## PLAU, Urokinase-type plasminogen activator in Sus scrofa [P04185]

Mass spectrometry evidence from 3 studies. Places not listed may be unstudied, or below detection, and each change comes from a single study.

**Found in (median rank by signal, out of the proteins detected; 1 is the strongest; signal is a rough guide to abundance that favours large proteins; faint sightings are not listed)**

endometrium: rank 2500 of 5100 (1 study)
anterior pituitary cells: rank 3300 of 6400 (1 study)
pancreatic ductal organoids: rank 5700 of 8300 (1 study)